== Mus musculus Gria3, Glutamate receptor 3 ==

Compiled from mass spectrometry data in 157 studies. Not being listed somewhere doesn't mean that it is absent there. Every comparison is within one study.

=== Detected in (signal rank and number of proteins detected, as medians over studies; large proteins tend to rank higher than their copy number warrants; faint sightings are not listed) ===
• medial prefrontal cortex: rank 410 of 2400 (1 study)
• prefrontal cortex: rank 830 of 5600 (4 studies, 430 to 4300)
• frontal cortex: rank 1100 of 5400 (2 studies, 950 to 1300)
• cerebral cortex: rank 1200 of 4800 (14 studies, middle half 710 to 1900)
• cortical GFP-negative cells: rank 1200 of 4700 (1 study)
• hippocampus: rank 1200 of 4500 (37 studies, middle half 1000 to 1400)
• dentate gyrus: rank 1200 of 4700 (1 study)
• thalamus: rank 1700 of 8800 (1 study)
• corpus callosum: rank 1300 of 5100 (2 studies, 890 to 1700)
• brain: rank 1500 of 5200 (40 studies, middle half 1200 to 1900)
• cortex: rank 1200 of 3400 (4 studies, 830 to 2900)
• striatum: rank 1600 of 5700 (7 studies, 1000 to 2300)
• cerebellum: rank 2000 of 6000 (7 studies, 280 to 3800)
• motor cortex: rank 1300 of 2100 (1 study)
• Purkinje cells: rank 1500 of 2600 (1 study)
• forebrain excitatory neurons: rank 2000 of 4700 (1 study)
• cortico-hippocampal neurons: rank 1800 of 3800 (1 study)
• cultured hippocampal neurons: rank 2100 of 4400 (1 study)
• hippocampal neurons: rank 2800 of 7300 (2 studies, 2200 to 3400)
• nucleus accumbens: rank 2400 of 5400 (1 study)
• neural retina: rank 2900 of 6200 (2 studies, 2800 to 3100)
• hippocampal CA pyramidal cell layer: rank 2300 of 3800 (1 study)
• MIN6 cells: rank 3500 of 8300 (1 study)
• spinal cord stem cell cultures: rank 3400 of 7700 (1 study)
• hypothalamus: rank 3400 of 6600 (2 studies, 2500 to 4200)
• retina: rank 3900 of 7300 (3 studies, 3500 to 4100)
• liver: rank 4900 of 11000 (1 study)
• primary neurons: rank 4700 of 9200 (1 study)
• kidney: rank 5200 of 11000 (1 study)
• cortical neurons: rank 5000 of 8600 (1 study)

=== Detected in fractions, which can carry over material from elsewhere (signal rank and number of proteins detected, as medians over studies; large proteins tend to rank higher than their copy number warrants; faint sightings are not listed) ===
• forebrain, integral membranes: rank 140 of 1900 (1 study)
• brain, membranes: rank 320 of 3900 (3 studies, 230 to 850)
• brain, synaptic vesicles: rank 330 of 3100 (1 study)
• hippocampus, autophagic vesicles: rank 300 of 1800 (1 study)
• prefrontal cortex, synaptic membranes: rank 420 of 3100 (1 study)
• hippocampus, FACS-sorted mossy fiber synaptosomes: rank 390 of 2400 (1 study)
• cerebral cortex, synaptic membranes: rank 280 of 1100 (1 study)
• striatum, synaptic membranes: rank 480 of 2700 (2 studies, 460 to 490)
• cerebral cortex, synaptosomes: rank 750 of 6400 (2 studies, 670 to 820)
• brain, extracellular vesicles: rank 480 of 2100 (3 studies, 300 to 740)
• striatum synaptosomes, synaptosomes: rank 530 of 2500 (1 study)
• hippocampus, synaptosomes: rank 780 of 5000 (3 studies, 490 to 920)
• striatum, synaptosomes: rank 1000 of 7800 (1 study)
• brain, synaptoneurosomes: rank 750 of 4300 (1 study)
• synaptosomes: rank 690 of 3000 (1 study)
• hippocampus, synaptic membranes: rank 680 of 2900 (1 study)
• cerebral cortex, synaptoneurosomes: rank 1300 of 8600 (1 study)
• cerebellum, synaptic membranes: rank 800 of 3000 (1 study)
• hippocampus, P2 membrane fraction: rank 840 of 2900 (1 study)
• spinal cord, insoluble fraction: rank 1100 of 3800 (1 study)
• cerebral cortex, cytosol: rank 1900 of 8200 (1 study)

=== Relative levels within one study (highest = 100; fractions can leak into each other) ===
• brain 100, kidney 8, liver 7
• brain 100, liver 25, kidney 23
• brain 100
• dorsal spinal cord 100, dorsal root ganglion 8, paw skin 6
• frontal cortex 100, hippocampus 74, cerebellum 58, olfactory bulb 44, down to tectum 30

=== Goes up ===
• 4 weeks vs 1 week of age [brain of C57BL/6J mice]: 3.2× (n=9)

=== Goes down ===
• Compound 27 Elovl1 inhibitor (7 days) vs vehicle [membrane fraction of bone marrow cells from INR leukemic mice co-cultured with bone marrow endothelial cells]: 2.6× (n=3)
• T-cadherin siRNA vs control siRNA [C2C12 mouse myotubes]: 6.2× (n=4)

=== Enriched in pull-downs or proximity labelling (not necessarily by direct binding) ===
• astrocyte TurboID endfoot pull-down vs tdTomato control pull-down, both PBS-injected [streptavidin pull-downs of biotinylated proteins from isolated cortical blood vessels of adult mice with astrocyte-specific AAV expression]: 2.5× (n=3)
• astrocyte TurboID endfoot pull-down vs tdTomato control pull-down, both LPS-injected [streptavidin pull-downs of biotinylated proteins from isolated cortical blood vessels of adult mice with astrocyte-specific AAV expression]: 3.2× (n=3)
• photosensitizer compound 2 vs control compound [cerebellum homogenates of 5-week-old mice]: 9.5× (n=3)
• light irradiation (100 mA) vs no light [biotin-labeled proteins enriched from mouse cerebellum after in vivo photo-proximity labeling with GRID2 nanobody Nb381-DBF and labeling reagent 1]: 5.7× (n=2)
• light irradiation (100 mA) vs no light [biotin-labeled proteins enriched from mouse cerebellum after in vivo photo-proximity labeling with GRID2 nanobody Nb381-DBF and labeling reagent 2]: 8.2× (n=2)
• light irradiation (50 mA) vs 0 mA [biotin-labeled proteins enriched from mouse cerebellum after in vivo photo-proximity labeling with GRID2 nanobody Nb381-DBF and labeling reagent 2]: 7.2× (n=2)
• light irradiation (100 mA) vs no light [biotin-labeled proteins enriched from mouse cerebellum after in vivo photo-proximity labeling with GRID2 nanobody Nb381-DBF and labeling reagent 3 (Hyd-PEG4-dBt)]: 8.5× (n=2); this study has 2 more such comparisons
• PSD95 BioID pull-down vs luciferase BioID control [BioID streptavidin pull-downs from cultured mouse cortical neurons]: 2.2× (n=3)
• GRIA2 BioID pull-down vs luciferase BioID control [BioID streptavidin pull-downs from cultured mouse cortical neurons]: 3.5× (n=3)
• PSD95 intrabody-TurboID vs control TurboID, wild-type mice, 1 month [biotinylated proteins captured from hippocampal CA1 pyramidal neurons of mice]: 3.7× (n=4)
• PSD95 intrabody-TurboID vs control TurboID, AppNL-G-F mice, 1 month [biotinylated proteins captured from hippocampal CA1 pyramidal neurons of mice]: 4× (n=4)
• PSD95 intrabody-TurboID vs control TurboID, wild-type mice, 6 months [biotinylated proteins captured from hippocampal CA1 pyramidal neurons of mice]: 3× (n=4)
• PSD95 intrabody-TurboID vs control TurboID, AppNL-G-F mice, 6 months [biotinylated proteins captured from hippocampal CA1 pyramidal neurons of mice]: 2.5× (n=4); this study has 3 more such comparisons
• PSD95-FLAG pull-down vs no-FLAG control [anti-FLAG pull-downs from hippocampus of P150 mice]: quantified only in P150 hippocampus WT (n=3)

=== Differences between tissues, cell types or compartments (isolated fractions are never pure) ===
• brain capillary fraction vs whole brain lysate [Mus musculus]: 7× lower (n=4)
• isolated brain endothelial cells vs full brain tissue [Mus musculus]: 360× lower (n=4)
• cerebellum vs frontal cortex [Mus musculus]: 1.8× lower (n=8)
• GFP-positive interneurons vs GFP-negative cells, both sham [Mus musculus]: 2.4× higher (n=6)
• dorsal spinal cord vs dorsal root ganglia [Mus musculus]: 12× higher (n=6)
• kidney vs brain [Mus musculus]: 12× lower (n=2)
• kidney vs brain [Mus musculus]: 4.3× lower (n=2)
• liver vs brain [Mus musculus]: 15× lower (n=2)
• liver vs brain [Mus musculus]: 4× lower (n=2)

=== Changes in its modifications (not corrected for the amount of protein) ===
• Y871 phosphorylation (Q9Z2W9): pilocarpine-induced status epilepticus vs mock treatment, both 24 h after, diazepam given to both [hippocampus of adult male C57BL/6N mice]: 1.6× lower (n=4)